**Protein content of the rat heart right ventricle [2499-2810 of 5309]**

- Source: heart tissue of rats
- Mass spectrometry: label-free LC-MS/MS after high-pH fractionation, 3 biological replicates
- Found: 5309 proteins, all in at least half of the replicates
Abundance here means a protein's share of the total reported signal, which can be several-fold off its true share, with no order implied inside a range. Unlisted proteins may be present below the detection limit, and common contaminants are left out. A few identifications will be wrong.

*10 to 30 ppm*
gene	accession	protein name
Abcc1	ENSRNOP00000041695	ATP-binding cassette, subfamily C (CFTR/MRP), member 1
Abhd10	ENSRNOP00000043990	abhydrolase domain containing 10
Abi1	ENSRNOP00000054381	abl-interactor 1
Abi3bp	ENSRNOP00000049004	ABI family, member 3 (NESH) binding protein
Acaca	ENSRNOP00000049438	acetyl-CoA carboxylase alpha
Acox3	ENSRNOP00000042002	acyl-CoA oxidase 3, pristanoyl
Adam10	ENSRNOP00000021066	ADAM metallopeptidase domain 10
Afg3l1	ENSRNOP00000037053	AFG3(ATPase family gene 3)-like 1 (S. cerevisiae)
Aifm2	ENSRNOP00000033692	apoptosis-inducing factor, mitochondrion-associated 2
Akr1e2	Q5U1Y4	1,5-anhydro-D-fructose reductase
Alas1	ENSRNOP00000065087	aminolevulinate, delta-, synthase 1
Aldoc	P09117	Fructose-bisphosphate aldolase C
Alpk2	ENSRNOP00000043873	alpha-kinase 2
Alpl	P08289	Alkaline phosphatase, tissue-nonspecific isozyme
Anks1a	ENSRNOP00000048981	ankyrin repeat and sterile alpha motif domain containing 1A
Ap1s2	ENSRNOP00000063764	adaptor-related protein complex 1, sigma 2 subunit
Ap3m1	ENSRNOP00000016387	adaptor-related protein complex 3, mu 1 subunit
Apex1	ENSRNOP00000013176	APEX nuclease (multifunctional DNA repair enzyme) 1
Apip	ENSRNOP00000009797	APAF1 interacting protein
App	ENSRNOP00000041613	amyloid beta (A4) precursor protein
Aqp1	P29975	Aquaporin-1
Arhgap17	Q99N37	Rho GTPase-activating protein 17
Arhgef12	ENSRNOP00000056613	Rho guanine nucleotide exchange factor (GEF) 12
Aspscr1	ENSRNOP00000051827	alveolar soft part sarcoma chromosome region, candidate 1 (human)
Atp1a3	ENSRNOP00000027497	ATPase, Na+/K+ transporting, alpha 3 polypeptide
Atp6v1f	ENSRNOP00000009737	ATPase, H transporting, lysosomal V1 subunit F
Bag5l1	ENSRNOP00000015333	BCL2-associated athanogene 5
Baiap2	Q6GMN2	BAR/IMD domain-containing adapter protein 2
Bcap29	ENSRNOP00000010631	B-cell receptor-associated protein 29
Bnip3	ENSRNOP00000023477	BCL2/adenovirus E1B interacting protein 3
C4bpa	ENSRNOP00000005461	complement component 4 binding protein, alpha
C8b	P55314	Complement component C8 beta chain
C8g	ENSRNOP00000058619	complement component 8, gamma polypeptide
Cacna1c	ENSRNOP00000009268	calcium channel, voltage-dependent, L type, alpha 1C subunit
Cc2d1b	Q5FVK6	Coiled-coil and C2 domain-containing protein 1B
Ccar1	ENSRNOP00000059432	cell division cycle and apoptosis regulator 1
Ccdc127	ENSRNOP00000017779	coiled-coil domain containing 127
Ccdc90b	Q4V897	Coiled-coil domain-containing protein 90B, mitochondrial
Ccpg1	ENSRNOP00000029963	cell cycle progression 1
Cd1d1	ENSRNOP00000022150	CD1d1 molecule
Cd2ap	ENSRNOP00000016291	CD2-associated protein
Cdk5rap1	ENSRNOP00000021418	CDK5 regulatory subunit associated protein 1
Cfd	ENSRNOP00000015029	complement factor D (adipsin)
Cfhr1	ENSRNOP00000017195	complement factor H-related 1
Cfi	ENSRNOP00000032881	complement factor I
Chchd6	ENSRNOP00000023122	coiled-coil-helix-coiled-coil-helix domain containing 6
Chmp2a	ENSRNOP00000038229	charged multivesicular body protein 2A
Cirbp	P60825	Cold-inducible RNA-binding protein
Cmc2	ENSRNOP00000014997	C-x(9)-C motif containing 2
Commd3	Q6P9U3	COMM domain-containing protein 3
Commd9	ENSRNOP00000006628	COMM domain containing 9
Cope	ENSRNOP00000027381	coatomer protein complex, subunit epsilon
Coro7	ENSRNOP00000006067	coronin 7
Cpn2	ENSRNOP00000049568	carboxypeptidase N, polypeptide 2
Cpsf6	ENSRNOP00000008193	cleavage and polyadenylation specific factor 6, 68kDa
Cr1l	ENSRNOP00000010798	complement component (3b/4b) receptor 1-like
Crym	ENSRNOP00000066476	crystallin, mu
Ctsh	P00786	Pro-cathepsin H
Ctsl	ENSRNOP00000025462	cathepsin L
Cuta	ENSRNOP00000000568	cutA divalent cation tolerance homolog (E. coli)
Cxadr	Q9R066	Coxsackievirus and adenovirus receptor homolog
Dcaf8	ENSRNOP00000008944	DDB1 and CUL4 associated factor 8
Ddi2	ENSRNOP00000068216	DNA-damage inducible protein 2
Dennd4c	ENSRNOP00000055230	DENN/MADD domain containing 4C
Diaph1	ENSRNOP00000057176	diaphanous-related formin 1
Dkc1	ENSRNOP00000064024	dyskeratosis congenita 1, dyskerin
Dmac2	Q5I0I4	Distal membrane-arm assembly complex protein 2
Dmpk	ENSRNOP00000020428	dystrophia myotonica-protein kinase
Dnajc5	P60905	DnaJ homolog subfamily C member 5
Dpagt1	ENSRNOP00000013134	dolichyl-phosphate (UDP-N-acetylglucosamine) N-acetylglucosaminephosphotransferase 1 (GlcNAc-1-P transferase)
Dync2h1	ENSRNOP00000043252	dynein cytoplasmic 2 heavy chain 1
Echdc3	ENSRNOP00000067768	enoyl CoA hydratase domain containing 3
Efemp1	ENSRNOP00000004764	EGF-containing fibulin-like extracellular matrix protein 1
Egfr	ENSRNOP00000006087	epidermal growth factor receptor
Elac2	ENSRNOP00000004722	elaC ribonuclease Z 2
Eng	ENSRNOP00000066838	endoglin
ENSRNOG00000017740	ENSRNOP00000023913	Uncharacterized protein
ENSRNOG00000046592	ENSRNOP00000067859	Uncharacterized protein
Epm2a	ENSRNOP00000058646	epilepsy, progressive myoclonus type 2A
Erh	ENSRNOP00000059304	enhancer of rudimentary homolog (Drosophila)
Etfrf1	ENSRNOP00000021284	LYR motif containing 5
Exoc2	ENSRNOP00000050367	exocyst complex component 2
Exoc3	ENSRNOP00000020251	exocyst complex component 3
Fam213b	ENSRNOP00000018453	family with sequence similarity 213, member B
Fam98b	ENSRNOP00000038007	family with sequence similarity 98, member B
Fbl	ENSRNOP00000026021	fibrillarin
Fkbp10	ENSRNOP00000022029	FK506 binding protein 10
Fkbp15	ENSRNOP00000002083	FK506 binding protein 15
Fmo3	ENSRNOP00000004864	flavin containing monooxygenase 3
Fn3k	ENSRNOP00000051798	fructosamine 3 kinase
Fn3krp	ENSRNOP00000051799	fructosamine-3-kinase-related protein
Fnta	ENSRNOP00000019594	farnesyltransferase, CAAX box, alpha
Fubp3	ENSRNOP00000021871	far upstream element (FUSE) binding protein 3
Fxr2	ENSRNOP00000016163	fragile X mental retardation, autosomal homolog 2
Gatc	D3ZY68	Glutamyl-tRNA(Gln) amidotransferase subunit C, mitochondrial
Gbf1	ENSRNOP00000038037	golgi brefeldin A resistant guanine nucleotide exchange factor 1
Gdpd1	ENSRNOP00000048572	glycerophosphodiester phosphodiesterase domain containing 1
Ggct	ENSRNOP00000049903	gamma-glutamyl cyclotransferase
Glb1	ENSRNOP00000013632	galactosidase, beta 1
Gmppa	Q5XIC1	Mannose-1-phosphate guanylyltransferase regulatory subunit alpha
Gna13	ENSRNOP00000051938	guanine nucleotide binding protein (G protein), alpha 13
Gnb5	ENSRNOP00000066690	guanine nucleotide binding protein (G protein), beta 5
Gp1ba	ENSRNOP00000053510	glycoprotein Ib (platelet), alpha polypeptide
Gpam	ENSRNOP00000050050	glycerol-3-phosphate acyltransferase, mitochondrial
Gpat3	Q4V8J4	Glycerol-3-phosphate acyltransferase 3
Gprin3	ENSRNOP00000055378	GPRIN family member 3
Gsta6	Q6AXY0	Glutathione S-transferase A6
Guf1	ENSRNOP00000003017	GUF1 GTPase homolog (S. cerevisiae)
H1-1	D4A3K5	Histone H1.1
H3-3b	P84245	Histone H3.3
Hebp1	ENSRNOP00000000025	heme binding protein 1
Hmgn5	ENSRNOP00000064623	high mobility group nucleosome binding domain 5
Hnrnph3	ENSRNOP00000064570	heterogeneous nuclear ribonucleoprotein H3 (2H9)
Hook3	ENSRNOP00000019281	hook microtubule-tethering protein 3
Hsdl1	ENSRNOP00000020860	hydroxysteroid dehydrogenase like 1
Ifi47	ENSRNOP00000003343	interferon gamma inducible protein 47
ifitm3	P26376	Interferon-induced transmembrane protein 3
Igfals	ENSRNOP00000020233	insulin-like growth factor binding protein, acid labile subunit
Igfbp7	ENSRNOP00000002809	insulin-like growth factor binding protein 7
Igtp	ENSRNOP00000034525	interferon gamma induced GTPase
Ilvbl	ENSRNOP00000036958	ilvB (bacterial acetolactate synthase)-like
Ipo4	ENSRNOP00000026552	importin 4
Iqgap2	ENSRNOP00000029373	IQ motif containing GTPase activating protein 2
Isyna1	Q6AYK3	Inositol-3-phosphate synthase 1
Itfg3	ENSRNOP00000030807	integrin alpha FG-GAP repeat containing 3
Itgav	ENSRNOP00000006961	integrin alpha V
Itsn1	ENSRNOP00000045513	intersectin 1 (SH3 domain protein)
Jak1	ENSRNOP00000061649	Janus kinase 1
Kank3	ENSRNOP00000009532	KN motif and ankyrin repeat domains 3
Kif13a	ENSRNOP00000060386	kinesin family member 13A
Kif1c	ENSRNOP00000045754	kinesin family member 1C
Klc2	ENSRNOP00000050555	kinesin light chain 2
Krt8	Q10758	Keratin, type II cytoskeletal 8
Lamtor2	ENSRNOP00000026974	late endosomal/lysosomal adaptor, MAPK and MTOR activator 2
Lamtor4	ENSRNOP00000038361	late endosomal/lysosomal adaptor, MAPK and MTOR activator 4
Larp4	ENSRNOP00000065412	La ribonucleoprotein domain family, member 4
Lbh	ENSRNOP00000057996	limb bud and heart development
Lbr	ENSRNOP00000031360	lamin B receptor
Lnpk	ENSRNOP00000062011	limb and neural patterns
LOC502894	ENSRNOP00000047922	hypothetical protein LOC502894
Lonp2	Q3MIB4	Lon protease homolog 2, peroxisomal
Lpin1	ENSRNOP00000005863	lipin 1
Lrrc4b	P0CC10	Leucine-rich repeat-containing protein 4B
Lsamp	Q62813	Limbic system-associated membrane protein
Lsm2	ENSRNOP00000065463	LSM2 homolog, U6 small nuclear RNA associated (S. cerevisiae)
Lsm6	ENSRNOP00000066203	Sm protein F-like
Lyn	Q07014	Tyrosine-protein kinase Lyn
Macroh2a1	Q02874	Core histone macro-H2A.1
Map1s	ENSRNOP00000025385	microtubule-associated protein 1S
Map2k6	ENSRNOP00000006217	mitogen-activated protein kinase kinase 6
Mapk12	Q63538	Mitogen-activated protein kinase 12
Mdn1	ENSRNOP00000068023	midasin homolog (yeast)
Mia2	ENSRNOP00000006995	cutaneous T-cell lymphoma-associated antigen 5 homolog
Micall1	D3ZQL6	MICAL-like protein 1
Mief2	ENSRNOP00000023838	mitochondrial elongation factor 2
Mlec	Q5FVQ4	Malectin
Mob1a	ENSRNOP00000063824	MOB kinase activator 1A
Mrm2	ENSRNOP00000050915	FtsJ RNA methyltransferase homolog 2 (E. coli)
Mrpl17	Q6PDW6	Large ribosomal subunit protein bL17m
Mrpl18	ENSRNOP00000020064	mitochondrial ribosomal protein L18
Mrpl20	ENSRNOP00000025213	mitochondrial ribosomal protein L20
Mrpl30	P0C2C1	Large ribosomal subunit protein uL30m
Mrpl32	ENSRNOP00000021433	mitochondrial ribosomal protein L32
Mrpl43	ENSRNOP00000020020	mitochondrial ribosomal protein L43
Mrps10	Q7TQ82	Small ribosomal subunit protein uS10m
Mrps11	ENSRNOP00000025007	mitochondrial ribosomal protein S11
Mrps14	ENSRNOP00000003460	mitochondrial ribosomal protein S14
Mrps24	ENSRNOP00000016207	mitochondrial ribosomal protein S24
Mrps33	ENSRNOP00000036146	mitochondrial ribosomal protein S33
Mt-nd4	P05508	NADH-ubiquinone oxidoreductase chain 4
Mta1	ENSRNOP00000051141	metastasis associated 1
Mtch1	ENSRNOP00000000635	mitochondrial carrier 1
Mtus1	Q6IMY1	Microtubule-associated tumor suppressor 1 homolog
Myadm	ENSRNOP00000022264	myeloid-associated differentiation marker
Mybbp1a	ENSRNOP00000021134	MYB binding protein (P160) 1a
Myl9	ENSRNOP00000027445	myosin, light chain 9, regulatory
Myo18b	ENSRNOP00000065213	myosin XVIIIb
Myof	ENSRNOP00000021546	myoferlin
Napepld	ENSRNOP00000015322	N-acyl phosphatidylethanolamine phospholipase D
Nars2	ENSRNOP00000015784	asparaginyl-tRNA synthetase 2 (mitochondrial)(putative)
Nbea	ENSRNOP00000020883	neurobeachin
Ncam1	ENSRNOP00000048442	neural cell adhesion molecule 1
Ndufaf5	B2GV71	Arginine-hydroxylase NDUFAF5, mitochondrial
Nek9	ENSRNOP00000060440	NIMA-related kinase 9
Nfkb1	ENSRNOP00000028944	nuclear factor of kappa light polypeptide gene enhancer in B-cells 1
Nptn	ENSRNOP00000012091	neuroplastin
Nqo1	ENSRNOP00000017175	NAD(P)H dehydrogenase, quinone 1
Nrbp2	ENSRNOP00000050038	nuclear receptor binding protein 2
Nubp2	Q68FS1	Cytosolic Fe-S cluster assembly factor NUBP2
Nudt9	Q5XIG0	ADP-ribose pyrophosphatase, mitochondrial
Nup133	ENSRNOP00000024182	nucleoporin 133
Osgepl1	Q4V7F3	tRNA N6-adenosine threonylcarbamoyltransferase, mitochondrial
Otud6b	ENSRNOP00000008726	OTU domain containing 6B
P4ha1	ENSRNOP00000064405	prolyl 4-hydroxylase, alpha polypeptide I
Paip1	ENSRNOP00000063546	poly(A) binding protein interacting protein 1
Pald1	ENSRNOP00000062593	phosphatase domain containing, paladin 1
Pcmtd1	ENSRNOP00000007769	protein-L-isoaspartate (D-aspartate) O-methyltransferase domain containing 1
Pcna	P04961	Proliferating cell nuclear antigen
Pcnp	Q7TP40	PEST proteolytic signal-containing nuclear protein
Pdcd6	G3V7W1	Programmed cell death protein 6
Pds5b	ENSRNOP00000063199	PDS5, regulator of cohesion maintenance, homolog B (S. cerevisiae)
Pdxdc1	ENSRNOP00000003284	pyridoxal-dependent decarboxylase domain containing 1
Pecam1	ENSRNOP00000044403	platelet/endothelial cell adhesion molecule 1
Pglyrp2	ENSRNOP00000064165	peptidoglycan recognition protein 2
Phkg1	P13286	Phosphorylase b kinase gamma catalytic chain, skeletal muscle/heart isoform
Pip4k2b	O88377	Phosphatidylinositol 5-phosphate 4-kinase type-2 beta
Plekhf1	Q68FU1	Pleckstrin homology domain-containing family F member 1
Plekhm2	ENSRNOP00000016333	pleckstrin homology domain containing, family M (with RUN domain) member 2
Plxnd1	ENSRNOP00000033101	plexin D1
Pnpla2	P0C548	Patatin-like phospholipase domain-containing protein 2
Polb	ENSRNOP00000026039	polymerase (DNA directed), beta
Pon2	ENSRNOP00000033943	paraoxonase 2
Ppl	ENSRNOP00000004026	periplakin
Ppm1g	ENSRNOP00000029414	protein phosphatase, Mg2+/Mn2+ dependent, 1G
Ppme1	Q4FZT2	Protein phosphatase methylesterase 1
Ppp2r3a	ENSRNOP00000010321	protein phosphatase 2, regulatory subunit B, alpha
Preb	ENSRNOP00000009566	prolactin regulatory element binding
Prkaa1	P54645	5'-AMP-activated protein kinase catalytic subunit alpha-1
Prkab2	ENSRNOP00000062137	protein kinase, AMP-activated, beta 2 non-catalytic subunit
Prph	ENSRNOP00000021010	peripherin
Psmb10	ENSRNOP00000026462	proteasome (prosome, macropain) subunit, beta type 10
Ptk2	ENSRNOP00000011219	protein tyrosine kinase 2
Ptms	ENSRNOP00000022209	parathymosin
Ptpn6	ENSRNOP00000059867	protein tyrosine phosphatase, non-receptor type 6
Pycard	ENSRNOP00000026699	PYD and CARD domain containing
Pygl	P09811	Glycogen phosphorylase, liver form
Rab3gap1	ENSRNOP00000005289	similar to RAB3 GTPase-activating protein
Rabgap1l	ENSRNOP00000003671	RAB GTPase activating protein 1-like
Rasip1	ENSRNOP00000034336	Ras interacting protein 1
Rbp1	P02696	Retinol-binding protein 1
RGD1302996	ENSRNOP00000001077	hypothetical protein MGC:15854
RGD1562987	ENSRNOP00000025198	similar to cDNA sequence BC031181
RGD1565784	ENSRNOP00000040141	
RGD1565829	ENSRNOP00000064491	Protein RGD1565829
Rilp	ENSRNOP00000005039	Rab interacting lysosomal protein
Rp2	ENSRNOP00000051952	retinitis pigmentosa 2 homolog (human)
Rufy3	ENSRNOP00000020608	RUN and FYVE domain containing 3
Scarb2	ENSRNOP00000003052	scavenger receptor class B, member 2
Scfd2	ENSRNOP00000037023	sec1 family domain containing 2
Scyl2	ENSRNOP00000002638	SCY1-like 2 (S. cerevisiae)
Sdf4	ENSRNOP00000027215	stromal cell derived factor 4
Sdhd	Q6PCT8	Succinate dehydrogenase [ubiquinone] cytochrome b small subunit, mitochondrial
Sec63	ENSRNOP00000035059	SEC63 homolog (S. cerevisiae)
Sephs1	ENSRNOP00000024697	selenophosphate synthetase 1
Serf2	ENSRNOP00000052998	small EDRK-rich factor 2
Sf3a3	ENSRNOP00000010373	splicing factor 3a, subunit 3
Sgpl1	ENSRNOP00000059089	sphingosine-1-phosphate lyase 1
Shmt1	ENSRNOP00000007092	serine hydroxymethyltransferase 1 (soluble)
Slc12a4	Q63632	Solute carrier family 12 member 4
Slc25a10	O89035	Mitochondrial dicarboxylate carrier
Slc25a19	ENSRNOP00000005292	solute carrier family 25 (mitochondrial thiamine pyrophosphate carrier), member 19
Slc25a34	ENSRNOP00000022820	solute carrier family 25, member 34
Slc3a1	Q64319	Amino acid transporter heavy chain SLC3A1
Smap2	ENSRNOP00000015250	small ArfGAP2
Smu1	ENSRNOP00000010463	smu-1 suppressor of mec-8 and unc-52 homolog (C. elegans)
Snf8	Q5RK19	Vacuolar-sorting protein SNF8
Snrpa1	ENSRNOP00000016758	U2 small nuclear ribonucleoprotein polypeptide A-like
Snrpe	ENSRNOP00000047775	small nuclear ribonucleoprotein E-like
Snrpf	ENSRNOP00000007351	small nuclear ribonucleoprotein polypeptide F
Snrpg	ENSRNOP00000063961	small nuclear ribonucleoprotein G-like
Sntb2	ENSRNOP00000027561	syntrophin, beta 2
Son	ENSRNOP00000002769	Son DNA binding protein
Spcs2	ENSRNOP00000024772	signal peptidase complex subunit 2 homolog (S. cerevisiae)
Srrt	ENSRNOP00000065372	serrate RNA effector molecule homolog (Arabidopsis)
Ssr4	ENSRNOP00000063309	signal sequence receptor, delta
Stim1	ENSRNOP00000027685	stromal interaction molecule 1
Stk24	ENSRNOP00000031981	serine/threonine kinase 24
Strn4	ENSRNOP00000021976	striatin, calmodulin binding protein 4
Stt3a	ENSRNOP00000040087	STT3A, subunit of the oligosaccharyltransferase complex (catalytic)
Stt3b	ENSRNOP00000017243	STT3B, subunit of the oligosaccharyltransferase complex (catalytic)
Sub1	ENSRNOP00000067467	SUB1 homolog (S. cerevisiae)
Syn2	ENSRNOP00000011292	synapsin II
Synpo2l	ENSRNOP00000011956	synaptopodin 2-like
Sypl1	ENSRNOP00000063771	synaptophysin-like 1
Tanc1	ENSRNOP00000033136	tetratricopeptide repeat, ankyrin repeat and coiled-coil containing 1
Tatdn3	ENSRNOP00000064772	TatD DNase domain containing 3
Tbce	Q5FVQ9	Tubulin-specific chaperone E
Tcerg1	ENSRNOP00000025467	transcription elongation regulator 1
Tefm	ENSRNOP00000005325	transcription elongation factor, mitochondrial
Tial1	ENSRNOP00000027463	Tia1 cytotoxic granule-associated RNA binding protein-like 1
Tm9sf4	ENSRNOP00000062975	transmembrane 9 superfamily protein member 4
Tmed4	ENSRNOP00000006802	transmembrane emp24 protein transport domain containing 4
Tmed7	D3ZTX0	Transmembrane emp24 domain-containing protein 7
Tmed9	ENSRNOP00000030668	transmembrane emp24 protein transport domain containing 9
Tmem43	ENSRNOP00000010895	transmembrane protein 43
Tnik	ENSRNOP00000016799	TRAF2 and NCK interacting kinase
Top3a	ENSRNOP00000061212	topoisomerase (DNA) III alpha
Tpd52l1	ENSRNOP00000035722	tumor protein D52-like 1
Tra2b	ENSRNOP00000002429	transformer 2 beta homolog (Drosophila)
Trappc3	ENSRNOP00000014383	trafficking protein particle complex 3
Triap1	ENSRNOP00000067800	TP53-regulated inhibitor of apoptosis 1-like
Trim30c	ENSRNOP00000023099	tripartite motif-containing 5
Trim63	Q91Z63	E3 ubiquitin-protein ligase TRIM63
Triobp	ENSRNOP00000060592	TRIO and F-actin binding protein
Trip12	ENSRNOP00000022822	thyroid hormone receptor interactor 12
Tsn	ENSRNOP00000042839	translin
Tspan8	ENSRNOP00000005909	tetraspanin 8
Ube2v2	ENSRNOP00000062102	ubiquitin-conjugating enzyme E2 variant 2
Ube4a	ENSRNOP00000021321	ubiquitination factor E4A
Ubqln2	ENSRNOP00000026214	ubiquilin 2
Ubxn4	ENSRNOP00000004878	UBX domain protein 4
Ufc1	Q6BBI8	Ubiquitin-fold modifier-conjugating enzyme 1
Usp19	ENSRNOP00000067744	ubiquitin specific peptidase 19
Vps28	ENSRNOP00000019707	vacuolar protein sorting 28 homolog (S. cerevisiae)
Vps35l	Q5XI83	VPS35 endosomal protein-sorting factor-like
Vwa1	Q642A6	von Willebrand factor A domain-containing protein 1
Wbp2	ENSRNOP00000010826	WW domain binding protein 2
Wipf3	ENSRNOP00000012747	WAS/WASL interacting protein family, member 3
Wnk1	Q9JIH7	Serine/threonine-protein kinase WNK1
Ybx3	ENSRNOP00000007427	Y box binding protein 3
Ykt6	Q5EGY4	Synaptobrevin homolog YKT6
Zw10	ENSRNOP00000010595	zw10 kinetochore protein